CHKB (ethanolamine kinase), Sus scrofa

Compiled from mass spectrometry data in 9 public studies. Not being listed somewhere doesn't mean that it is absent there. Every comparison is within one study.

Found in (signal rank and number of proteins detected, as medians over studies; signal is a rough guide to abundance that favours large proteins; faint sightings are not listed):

pancreas [#1500 of 6500 (2 studies, 790 to 2200)]
pituitary gland [#1600 of 6400 (1 study)]
lung [#2200 of 6100 (1 study)]
caudate nucleus [#2200 of 5100 (1 study)]
longissimus dorsi muscle [#2700 of 5100 (1 study)]
cerebral cortex [#2800 of 4600 (1 study)]
anterior pituitary cells [#3700 of 6400 (1 study)]
pancreatic ductal organoids [#4400 of 8300 (1 study)]

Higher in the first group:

6 months vs 0 months old, small-body Lijiang pigs, in longissimus dorsi muscle of small-body Lijiang pigs: 1.8-fold (n=3)
Duchenne muscular dystrophy model (DMD exon 52 deletion) vs wild type, in skeletal muscle (tibialis cranialis) of 3.5-month-old pigs: quantified only in DMD (n=3)